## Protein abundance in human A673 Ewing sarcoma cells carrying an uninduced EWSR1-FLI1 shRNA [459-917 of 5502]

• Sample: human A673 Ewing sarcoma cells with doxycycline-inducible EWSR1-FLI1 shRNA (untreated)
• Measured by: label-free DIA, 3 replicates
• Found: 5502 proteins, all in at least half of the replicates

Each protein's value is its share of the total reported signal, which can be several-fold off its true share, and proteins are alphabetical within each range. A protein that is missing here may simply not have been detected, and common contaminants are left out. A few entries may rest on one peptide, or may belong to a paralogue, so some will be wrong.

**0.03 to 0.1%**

| symbol | protein |
| --- | --- |
| ADH5 | Alcohol dehydrogenase class-3 |
| ANXA7 | Annexin A7 |
| ARCN1 | Coatomer subunit delta |
| ARHGAP17 | Rho GTPase-activating protein 17 |
| ARPC2 | Actin-related protein 2/3 complex subunit 2 |
| ATP6V1A | V-type proton ATPase catalytic subunit A |
| BBS9 | Protein PTHB1 |
| BTF3 | Transcription factor BTF3 |
| BZW2 | eIF5-mimic protein 1 |
| C1QBP | Complement component 1 Q subcomponent-binding protein, mitochondrial |
| CACYBP | Calcyclin-binding protein |
| CALM1 | Calmodulin |
| CAPN2 | Calpain-2 catalytic subunit |
| CBR1 | Carbonyl reductase [NADPH] 1 |
| CDC5L | Cell division cycle 5-like protein |
| CHD6 | Chromodomain-helicase-DNA-binding protein 6 |
| CHORDC1 | Cysteine and histidine-rich domain-containing protein 1 |
| CLIP2 | CAP-Gly domain-containing linker protein 2 |
| CNN3 | Calponin-3 |
| COL14A1 | Collagen alpha-1(XIV) chain |
| CSRP1 | Cysteine and glycine-rich protein 1 |
| CTNNB1 | Catenin beta-1 |
| CTPS1 | CTP synthase 1 |
| CYC1 | Cytochrome c1, heme protein, mitochondrial |
| CYRIB | CYFIP-related Rac1 interactor B |
| DDX39B | Spliceosome RNA helicase DDX39B |
| DDX46 | Probable ATP-dependent RNA helicase DDX46 |
| DNM1L | Dynamin-1-like protein |
| DPP3 | Dipeptidyl peptidase 3 |
| DYNC1LI1 | Cytoplasmic dynein 1 light intermediate chain 1 |
| ECPAS | Proteasome adapter and scaffold protein ECM29 |
| EEF1B2 | Elongation factor 1-beta |
| EFTUD2 | 116 kDa U5 small nuclear ribonucleoprotein component |
| EIF3F | Eukaryotic translation initiation factor 3 subunit F |
| EIF3G | Eukaryotic translation initiation factor 3 subunit G |
| EIF3I | Eukaryotic translation initiation factor 3 subunit I |
| EIF3J | Eukaryotic translation initiation factor 3 subunit J |
| EIF3L | Eukaryotic translation initiation factor 3 subunit L |
| EIF4A3 | Eukaryotic initiation factor 4A-III |
| EIF5B | Eukaryotic translation initiation factor 5B |
| ELAVL1 | ELAV-like protein 1 |
| EPB41 | Protein 4.1 |
| ETF1 | Eukaryotic peptide chain release factor subunit 1 |
| FARSA | Phenylalanine--tRNA ligase alpha subunit |
| FBL | rRNA 2'-O-methyltransferase fibrillarin |
| FBXO11 | F-box only protein 11 |
| FERMT3 | Fermitin family homolog 3 |
| FH | Fumarate hydratase, mitochondrial |
| FUBP1 | Far upstream element-binding protein 1 |
| FUS | RNA-binding protein FUS |
| GDI1 | Rab GDP dissociation inhibitor alpha |
| GFM1 | Elongation factor G, mitochondrial |
| GFPT1 | Glutamine--fructose-6-phosphate aminotransferase [isomerizing] 1 |
| GOT2 | Aspartate aminotransferase, mitochondrial |
| GSR | Glutathione reductase, mitochondrial |
| GSS | Glutathione synthetase |
| GTF2I | General transcription factor II-I |
| H3-3A | Histone H3.3 |
| HIP1R | Huntingtin-interacting protein 1-related protein |
| HMGB2 | High mobility group protein B2 |
| HMGB3 | High mobility group protein B3 |
| HSD17B10 | 3-hydroxyacyl-CoA dehydrogenase type-2 |
| HSPB1 | Heat shock protein beta-1 |
| IDH2 | Isocitrate dehydrogenase [NADP], mitochondrial |
| IMMT | MICOS complex subunit MIC60 |
| IMPDH2 | Inosine-5'-monophosphate dehydrogenase 2 |
| IPO4 | Importin-4 |
| KHDRBS1 | KH domain-containing, RNA-binding, signal transduction-associated protein 1 |
| KRT18 | Keratin, type I cytoskeletal 18 |
| KTN1 | Kinectin |
| LAP3 | Cytosol aminopeptidase |
| LRRFIP2 | Leucine-rich repeat flightless-interacting protein 2 |
| MACF1 | Microtubule-actin cross-linking factor 1, isoforms 1/2/3/4/5 |
| MACROH2A1 | Core histone macro-H2A.1 |
| MACROH2A2 | Core histone macro-H2A.2 |
| MAP1A | Microtubule-associated protein 1A |
| MAP1B | Microtubule-associated protein 1B |
| MAT2A | S-adenosylmethionine synthase isoform type-2 |
| ME1 | NADP-dependent malic enzyme |
| MSH6 | DNA mismatch repair protein Msh6 |
| MYO1C | Unconventional myosin-Ic |
| NAA15 | N-alpha-acetyltransferase 15, NatA auxiliary subunit |
| NCF2 | Neutrophil cytosol factor 2 |
| NOP56 | Nucleolar protein 56 |
| NOP58 | Nucleolar protein 58 |
| OTUB1 | Ubiquitin thioesterase OTUB1 |
| PAFAH1B1 | Platelet-activating factor acetylhydrolase IB subunit beta |
| PAFAH1B2 | Platelet-activating factor acetylhydrolase IB subunit alpha2 |
| PARK7 | Parkinson disease protein 7 |
| PDLIM5 | PDZ and LIM domain protein 5 |
| PPHLN1 | Periphilin-1 |
| PRMT1 | Protein arginine N-methyltransferase 1 |
| PSMA4 | Proteasome subunit alpha type-4 |
| PSMB4 | Proteasome subunit beta type-4 |
| PSMC5 | 26S proteasome regulatory subunit 8 |
| PSMD11 | 26S proteasome non-ATPase regulatory subunit 11 |
| PSMD12 | 26S proteasome non-ATPase regulatory subunit 12 |
| PSMD13 | 26S proteasome non-ATPase regulatory subunit 13 |
| PSMD3 | 26S proteasome non-ATPase regulatory subunit 3 |
| PSME2 | Proteasome activator complex subunit 2 |
| PTMA | Prothymosin alpha |
| RANBP1 | Ran-specific GTPase-activating protein |
| RANGAP1 | Ran GTPase-activating protein 1 |
| RBBP4 | Histone-binding protein RBBP4 |
| RBM46 | Probable RNA-binding protein 46 |
| RCC2 | Protein RCC2 |
| RIPOR1 | Rho family-interacting cell polarization regulator 1 |
| RNPEP | Aminopeptidase B |
| RPL21 | Large ribosomal subunit protein eL21 |
| RPL24 | Large ribosomal subunit protein eL24 |
| RPL28 | Large ribosomal subunit protein eL28 |
| RPL32 | Large ribosomal subunit protein eL32 |
| RPL36 | Large ribosomal subunit protein eL36 |
| RPLP0 | Large ribosomal subunit protein uL10 |
| RPS10 | Small ribosomal subunit protein eS10 |
| RRM1 | Ribonucleoside-diphosphate reductase large subunit |
| RSL1D1 | Ribosomal L1 domain-containing protein 1 |
| SEPTIN2 | Septin-2 |
| SEPTIN7 | Septin-7 |
| SEPTIN9 | Septin-9 |
| SLC25A4 | ADP/ATP translocase 1 |
| SNRNP70 | U1 small nuclear ribonucleoprotein 70 kDa |
| SNRPA | U1 small nuclear ribonucleoprotein A |
| SNRPD3 | Small nuclear ribonucleoprotein Sm D3 |
| SRRM2 | Serine/arginine repetitive matrix protein 2 |
| SRSF7 | Serine/arginine-rich splicing factor 7 |
| STAU1 | Double-stranded RNA-binding protein Staufen homolog 1 |
| STOML2 | Stomatin-like protein 2, mitochondrial |
| STRAP | Serine-threonine kinase receptor-associated protein |
| SUPT6H | Transcription elongation factor SPT6 |
| TCOF1 | Treacle protein |
| TFG | Protein TFG |
| TMPO | Lamina-associated polypeptide 2, isoform alpha |
| TOP1 | DNA topoisomerase 1 |
| TRA2B | Transformer-2 protein homolog beta |
| TTN | Titin |
| TUBA8 | Tubulin alpha-8 chain |
| TXNL1 | Thioredoxin-like protein 1 |
| UPF1 | Regulator of nonsense transcripts 1 |
| UQCRC2 | Cytochrome b-c1 complex subunit 2, mitochondrial |
| USP14 | Ubiquitin carboxyl-terminal hydrolase 14 |
| USP7 | Ubiquitin carboxyl-terminal hydrolase 7 |
| VDAC3 | Non-selective voltage-gated ion channel VDAC3 |
| VPS35 | Vacuolar protein sorting-associated protein 35 |
| ZC3H15 | Zinc finger CCCH domain-containing protein 15 |
| ZMYND8 | MYND-type zinc finger-containing chromatin reader ZMYND8 |

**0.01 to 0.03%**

| gene | name |
| --- | --- |
| ACAA2 | 3-ketoacyl-CoA thiolase, mitochondrial |
| ACIN1 | Apoptotic chromatin condensation inducer in the nucleus |
| ACO1 | Cytoplasmic aconitate hydratase |
| ACSL3 | Fatty acid CoA ligase Acsl3 |
| ACTR1A | Alpha-centractin |
| ADAR | Double-stranded RNA-specific adenosine deaminase |
| ADSL | Adenylosuccinate lyase |
| AIFM1 | Apoptosis-inducing factor 1, mitochondrial |
| AIMP1 | Aminoacyl tRNA synthase complex-interacting multifunctional protein 1 |
| AK2 | Adenylate kinase 2, mitochondrial |
| AK3 | GTP:AMP phosphotransferase AK3, mitochondrial |
| AKAP12 | A-kinase anchor protein 12 |
| AKAP9 | A-kinase anchor protein 9 |
| AKR1A1 | Aldo-keto reductase family 1 member A1 |
| ALDH16A1 | Aldehyde dehydrogenase family 16 member A1 |
| ALDH18A1 | Delta-1-pyrroline-5-carboxylate synthase |
| ALDH3A2 | Aldehyde dehydrogenase family 3 member A2 |
| ALDH7A1 | Alpha-aminoadipic semialdehyde dehydrogenase |
| ALDOC | Fructose-bisphosphate aldolase C |
| ANP32B | Acidic leucine-rich nuclear phosphoprotein 32 family member B |
| ANP32E | Acidic leucine-rich nuclear phosphoprotein 32 family member E |
| AP1B1 | AP-1 complex subunit beta-1 |
| AP1G1 | AP-1 complex subunit gamma-1 |
| AP2B1 | AP-2 complex subunit beta |
| AP2M1 | AP-2 complex subunit mu |
| APMAP | Adipocyte plasma membrane-associated protein |
| ARF4 | ADP-ribosylation factor 4 |
| ARFGEF2 | Brefeldin A-inhibited guanine nucleotide-exchange protein 2 |
| ARHGAP1 | Rho GTPase-activating protein 1 |
| ARHGEF1 | Rho guanine nucleotide exchange factor 1 |
| ARPC4 | Actin-related protein 2/3 complex subunit 4 |
| ARSA | Arylsulfatase A |
| ATM | Serine-protein kinase ATM |
| ATP5F1C | ATP synthase F(1) complex subunit gamma, mitochondrial |
| ATP5PO | ATP synthase peripheral stalk subunit OSCP, mitochondrial |
| ATP6V1B2 | V-type proton ATPase subunit B, brain isoform |
| ATXN10 | Ataxin-10 |
| BAG6 | Large proline-rich protein BAG6 |
| BASP1 | Brain acid soluble protein 1 |
| BAZ1B | Tyrosine-protein kinase BAZ1B |
| BCAP31 | B-cell receptor-associated protein 31 |
| BCLAF1 | Bcl-2-associated transcription factor 1 |
| BLOC1S6 | Biogenesis of lysosome-related organelles complex 1 subunit 6 |
| BOP1 | Ribosome biogenesis protein BOP1 |
| BSG | Basigin |
| BTF3L4 | Transcription factor BTF3 homolog 4 |
| BUB3 | Mitotic checkpoint protein BUB3 |
| BZW1 | eIF5-mimic protein 2 |
| CAPN1 | Calpain-1 catalytic subunit |
| CARS2 | Probable cysteine--tRNA ligase, mitochondrial |
| CAT | Catalase |
| CAV1 | Caveolin-1 |
| CAVIN1 | Caveolae-associated protein 1 |
| CCDC93 | Coiled-coil domain-containing protein 93 |
| CDC37 | Hsp90 co-chaperone Cdc37 |
| CDC42 | Cell division control protein 42 homolog |
| CEP135 | Centrosomal protein of 135 kDa |
| CHD4 | Chromodomain-helicase-DNA-binding protein 4 |
| CLPTM1 | Putative lipid scramblase CLPTM1 |
| CNDP2 | Cytosolic non-specific dipeptidase |
| COG6 | Conserved oligomeric Golgi complex subunit 6 |
| COMT | Catechol O-methyltransferase |
| COPE | Coatomer subunit epsilon |
| CORO1B | Coronin-1B |
| CORO1C | Coronin-1C |
| COX4I1 | Cytochrome c oxidase subunit 4 isoform 1, mitochondrial |
| CPNE1 | Copine-1 |
| CSNK2B | Casein kinase II subunit beta |
| CTSB | Cathepsin B |
| CYB5B | Cytochrome b5 type B |
| CYRIA | CYFIP-related Rac1 interactor A |
| DBN1 | Drebrin |
| DBR1 | Lariat debranching enzyme |
| DCTN1 | Dynactin subunit 1 |
| DCTN2 | Dynactin subunit 2 |
| DDX18 | ATP-dependent RNA helicase DDX18 |
| DDX39A | ATP-dependent RNA helicase DDX39A |
| DDX3X | ATP-dependent RNA helicase DDX3X |
| DDX47 | Probable ATP-dependent RNA helicase DDX47 |
| DHCR24 | Delta(24)-sterol reductase |
| DIAPH1 | Protein diaphanous homolog 1 |
| DLAT | Dihydrolipoyllysine-residue acetyltransferase component of pyruvate dehydrogenase complex, mitochondrial |
| DLST | Dihydrolipoyllysine-residue succinyltransferase component of 2-oxoglutarate dehydrogenase complex, mitochondrial |
| DNAJA2 | DnaJ homolog subfamily A member 2 |
| DNMT1 | DNA (cytosine-5)-methyltransferase 1 |
| DSTN | Destrin |
| DYNC2H1 | Cytoplasmic dynein 2 heavy chain 1 |
| DYNLL1 | Dynein light chain 1, cytoplasmic |
| ECHS1 | Enoyl-CoA hydratase, mitochondrial |
| EHD1 | EH domain-containing protein 1 |
| EIF2A | Eukaryotic translation initiation factor 2A |
| EIF3H | Eukaryotic translation initiation factor 3 subunit H |
| EIF3M | Eukaryotic translation initiation factor 3 subunit M |
| EIF4A2 | Eukaryotic initiation factor 4A-II |
| EIF4B | Eukaryotic translation initiation factor 4B |
| EIF5 | Eukaryotic translation initiation factor 5 |
| EIF6 | Eukaryotic translation initiation factor 6 |
| ELP3 | Elongator complex protein 3 |
| EMC1 | ER membrane protein complex subunit 1 |
| EML4 | Echinoderm microtubule-associated protein-like 4 |
| ERAL1 | GTPase Era, mitochondrial |
| ERP29 | Endoplasmic reticulum resident protein 29 |
| ERP44 | Endoplasmic reticulum resident protein 44 |
| EWSR1 | RNA-binding protein EWS |
| FAU | Ubiquitin-like FUBI-ribosomal protein eS30 fusion protein |
| FKBP3 | Peptidyl-prolyl cis-trans isomerase FKBP3 |
| FLII | Protein flightless-1 homolog |
| FNBP1 | Formin-binding protein 1 |
| FUBP3 | Far upstream element-binding protein 3 |
| FXR1 | RNA-binding protein FXR1 |
| G3BP2 | Ras GTPase-activating protein-binding protein 2 |
| GALNT2 | Polypeptide N-acetylgalactosaminyltransferase 2 |
| GBP2 | Guanylate-binding protein 2 |
| GET3 | ATPase GET3 |
| GLO1 | Lactoylglutathione lyase |
| GLRX3 | Glutaredoxin-3 |
| GLS | Glutaminase kidney isoform, mitochondrial |
| GNB1 | Guanine nucleotide-binding protein G(I)/G(S)/G(T) subunit beta-1 |
| GPS1 | COP9 signalosome complex subunit 1 |
| GSPT1 | Eukaryotic peptide chain release factor GTP-binding subunit ERF3A |
| GSTM1 | Glutathione S-transferase Mu 1 |
| GSTM2 | Glutathione S-transferase Mu 2 |
| H3C15 | Histone H3.2 |
| HARS1 | Histidine--tRNA ligase, cytoplasmic |
| HAT1 | Histone acetyltransferase type B catalytic subunit |
| HCFC1 | Host cell factor 1 |
| HDAC2 | Histone deacetylase 2 |
| HK1 | Hexokinase-1 |
| HNRNPDL | Heterogeneous nuclear ribonucleoprotein D-like |
| HOXC10 | Homeobox protein Hox-C10 |
| HP1BP3 | Heterochromatin protein 1-binding protein 3 |
| HPRT1 | Hypoxanthine-guanine phosphoribosyltransferase |
| HSD17B12 | Very-long-chain 3-oxoacyl-CoA reductase |
| HSP90AA4P | Putative heat shock protein HSP 90-alpha A4 |
| IARS2 | Isoleucine--tRNA ligase, mitochondrial |
| IDE | Insulin-degrading enzyme |
| IGF2BP3 | Insulin-like growth factor 2 mRNA-binding protein 3 |
| IGF2R | Cation-independent mannose-6-phosphate receptor |
| INTS15 | Integrator complex subunit 15 |
| ITGB1 | Integrin beta-1 |
| KATNAL2 | Katanin p60 ATPase-containing subunit A-like 2 |
| KDSR | 3-ketodihydrosphingosine reductase |
| KPNA4 | Importin subunit alpha-3 |
| KRT8 | Keratin, type II cytoskeletal 8 |
| LETM1 | Mitochondrial proton/calcium exchanger protein |
| LONP1 | Lon protease homolog, mitochondrial |
| LRRC47 | Leucine-rich repeat-containing protein 47 |
| LRRK2 | Leucine-rich repeat serine/threonine-protein kinase 2 |
| MAN2C1 | Alpha-mannosidase 2C1 |
| MAPK1 | Mitogen-activated protein kinase 1 |
| MARCKS | Myristoylated alanine-rich C-kinase substrate |
| MARCKSL1 | MARCKS-related protein |
| MDN1 | Midasin |
| MIF | Macrophage migration inhibitory factor |
| MKI67 | Proliferation marker protein Ki-67 |
| MMS22L | Protein MMS22-like |
| MRPL16 | Large ribosomal subunit protein uL16m |
| MRPL45 | Large ribosomal subunit protein mL45 |
| MSH2 | DNA mismatch repair protein Msh2 |
| MT-CO2 | Cytochrome c oxidase subunit 2 |
| MTA2 | Metastasis-associated protein MTA2 |
| MTCH2 | Mitochondrial carrier homolog 2 |
| MTDH | Protein LYRIC |
| MTREX | Exosome RNA helicase MTR4 |
| MVP | Major vault protein |
| MYBBP1A | Myb-binding protein 1A |
| NAXE | NAD(P)H-hydrate epimerase |
| NCAPD2 | Condensin complex subunit 1 |
| NCKAP1 | Nck-associated protein 1 |
| NDUFA12 | NADH dehydrogenase [ubiquinone] 1 alpha subcomplex subunit 12 |
| NDUFS1 | NADH-ubiquinone oxidoreductase 75 kDa subunit, mitochondrial |
| NDUFS2 | NADH dehydrogenase [ubiquinone] iron-sulfur protein 2, mitochondrial |
| NIT2 | Omega-amidase NIT2 |
| NME1 | Nucleoside diphosphate kinase A |
| NNT | NAD(P) transhydrogenase, mitochondrial |
| NOP2 | 28S rRNA (cytosine(4447)-C(5))-methyltransferase |
| NPLOC4 | Nuclear protein localization protein 4 homolog |
| NSFL1C | NSFL1 cofactor p47 |
| NUDT21 | Cleavage and polyadenylation specificity factor subunit 5 |
| NUDT5 | ADP-sugar pyrophosphatase |
| NUP133 | Nuclear pore complex protein Nup133 |
| NUP62 | Nuclear pore glycoprotein p62 |
| NUP93 | Nuclear pore complex protein Nup93 |
| OGA | Protein O-GlcNAcase |
| OTUD4 | OTU domain-containing protein 4 |
| PADI2 | Protein-arginine deiminase type-2 |
| PAK2 | Serine/threonine-protein kinase PAK 2 |
| PARD3 | Partitioning defective 3 homolog |
| PCM1 | Pericentriolar material 1 protein |
| PDCD11 | Protein RRP5 homolog |
| PDHB | Pyruvate dehydrogenase E1 component subunit beta, mitochondrial |
| PFKL | ATP-dependent 6-phosphofructokinase, liver type |
| PFKM | ATP-dependent 6-phosphofructokinase, muscle type |
| PGAM4 | Probable phosphoglycerate mutase 4 |
| PGM1 | Phosphoglucomutase-1 |
| PLAA | Phospholipase A-2-activating protein |
| PLCB4 | 1-phosphatidylinositol 4,5-bisphosphate phosphodiesterase beta-4 |
| PLOD1 | Procollagen-lysine,2-oxoglutarate 5-dioxygenase 1 |
| PLS3 | Plastin-3 |
| PNP | Purine nucleoside phosphorylase |
| PPA2 | Inorganic pyrophosphatase 2, mitochondrial |
| PPID | Peptidyl-prolyl cis-trans isomerase D |
| PPIP5K2 | Inositol hexakisphosphate and diphosphoinositol-pentakisphosphate kinase 2 |
| PPM1G | Protein phosphatase 1G |
| PPP5C | Serine/threonine-protein phosphatase 5 |
| PRDX4 | Peroxiredoxin-4 |
| PRDX5 | Peroxiredoxin-5, mitochondrial |
| PREP | Prolyl endopeptidase |
| PRKAR1A | cAMP-dependent protein kinase type I-alpha regulatory subunit |
| PRKCB | Protein kinase C beta type |
| PRKCQ | Protein kinase C theta type |
| PSAT1 | Phosphoserine aminotransferase |
| PSMA3 | Proteasome subunit alpha type-3 |
| PSMA5 | Proteasome subunit alpha type-5 |
| PSMA7 | Proteasome subunit alpha type-7 |
| PSMB2 | Proteasome subunit beta type-2 |
| PSMB3 | Proteasome subunit beta type-3 |
| PSMB5 | Proteasome subunit beta type-5 |
| PSMD8 | 26S proteasome non-ATPase regulatory subunit 8 |
| PYGB | Glycogen phosphorylase, brain form |
| RAB10 | Ras-related protein Rab-10 |
| RAB35 | Ras-related protein Rab-35 |
| RALGPS2 | Ras-specific guanine nucleotide-releasing factor RalGPS2 |
| RANBP2 | E3 SUMO-protein ligase RanBP2 |
| RBBP7 | Histone-binding protein RBBP7 |
| RBM12 | RNA-binding protein 12 |
| RBM14 | RNA-binding protein 14 |
| RBM25 | RNA-binding protein 25 |
| RBM39 | RNA-binding protein 39 |
| RBM8A | RNA-binding protein 8A |
| RCC1 | Regulator of chromosome condensation |
| RCN1 | Reticulocalbin-1 |
| RDH11 | Retinol dehydrogenase 11 |
| RECQL | ATP-dependent DNA helicase Q1 |
| RNPS1 | RNA-binding protein with serine-rich domain 1 |
| RPAP3 | RNA polymerase II-associated protein 3 |
| RPL29 | Large ribosomal subunit protein eL29 |
| RPL34 | Large ribosomal subunit protein eL34 |
| RPL35 | Large ribosomal subunit protein uL29 |
| RPL35A | Large ribosomal subunit protein eL33 |
| RPL38 | Large ribosomal subunit protein eL38 |
| RPLP1 | Large ribosomal subunit protein P1 |
| RPLP2 | Large ribosomal subunit protein P2 |
| RPRD2 | Regulation of nuclear pre-mRNA domain-containing protein 2 |
| RPS20 | Small ribosomal subunit protein uS10 |
| RPS24 | Small ribosomal subunit protein eS24 |
| RRM2 | Ribonucleoside-diphosphate reductase subunit M2 |
| RTRAF | RNA transcription, translation and transport factor protein |
| SACS | Sacsin |
| SAFB | Scaffold attachment factor B1 |
| SAMD9 | Sterile alpha motif domain-containing protein 9 |
| SAR1A | Small COPII coat GTPase SAR1A |
| SARS1 | Serine--tRNA ligase, cytoplasmic |
| SART3 | Spliceosome associated factor 3, U4/U6 recycling protein |
| SCRN1 | Secernin-1 |
| SDHA | Succinate dehydrogenase [ubiquinone] flavoprotein subunit, mitochondrial |
| SEC22B | Vesicle-trafficking protein SEC22b |
| SEC23A | Protein transport protein Sec23A |
| SEC24C | Protein transport protein Sec24C |
| SEC31A | Protein transport protein Sec31A |
| SEL1L | Protein sel-1 homolog 1 |
| SF1 | Splicing factor 1 |
| SF3A3 | Splicing factor 3A subunit 3 |
| SKP1 | S-phase kinase-associated protein 1 |
| SLC25A5 | ADP/ATP translocase 2 |
| SLC25A6 | ADP/ATP translocase 3 |
| SMARCA5 | SWI/SNF-related matrix-associated actin-dependent regulator of chromatin subfamily A member 5 |
| SMC2 | Structural maintenance of chromosomes protein 2 |
| SMU1 | WD40 repeat-containing protein SMU1 |
| SNRPA1 | U2 small nuclear ribonucleoprotein A' |
| SNRPD1 | Small nuclear ribonucleoprotein Sm D1 |
| SRM | Spermidine synthase |
| SRP14 | Signal recognition particle 14 kDa protein |
| SRRT | Serrate RNA effector molecule homolog |
| SRSF3 | Serine/arginine-rich splicing factor 3 |
| SSR1 | Translocon-associated protein subunit alpha |
| STT3A | Dolichyl-diphosphooligosaccharide--protein glycosyltransferase subunit STT3A |
| SUN2 | SUN domain-containing protein 2 |
| SUPT5H | Transcription elongation factor SPT5 |
| SURF4 | Surfeit locus protein 4 |
| TARDBP | TAR DNA-binding protein 43 |
| TENM4 | Teneurin-4 |
| TMEM63A | Mechanosensitive cation channel TMEM63A |
| TNC | Tenascin |
| TOMM22 | Mitochondrial import receptor subunit TOM22 homolog |
| TOMM40 | Mitochondrial import receptor subunit TOM40 homolog |
| TPM3 | Tropomyosin alpha-3 chain |
| TPM4 | Tropomyosin alpha-4 chain |
| TRAM1 | Translocating chain-associated membrane protein 1 |
| TRAPPC12 | Trafficking protein particle complex subunit 12 |
| TRAPPC9 | Trafficking protein particle complex subunit 9 |
| TRIP12 | E3 ubiquitin-protein ligase TRIP12 |
| TSN | Translin |
| TTLL12 | Tubulin--tyrosine ligase-like protein 12 |
| TWF1 | Twinfilin-1 |
| U2SURP | U2 snRNP-associated SURP motif-containing protein |
| UBE2K | Ubiquitin-conjugating enzyme E2 K |
| UBE2N | Ubiquitin-conjugating enzyme E2 N |
| UFD1 | Ubiquitin recognition factor in ER-associated degradation protein 1 |
| UGDH | UDP-glucose 6-dehydrogenase |
| UHRF1 | E3 ubiquitin-protein ligase UHRF1 |
| UMPS | Uridine 5'-monophosphate synthase |
| USO1 | General vesicular transport factor p115 |
| UTS2 | Urotensin-2 |
| VAPA | Vesicle-associated membrane protein-associated protein A |
| VASP | Vasodilator-stimulated phosphoprotein |
| VRK1 | Serine/threonine-protein kinase VRK1 |
| XPO5 | Exportin-5 |
| XRN2 | 5'-3' exoribonuclease 2 |
| YBX3 | Y-box-binding protein 3 |
| YME1L1 | ATP-dependent zinc metalloprotease YME1L1 |
| ZFYVE19 | Abscission/NoCut checkpoint regulator |
| ZYX | Zyxin |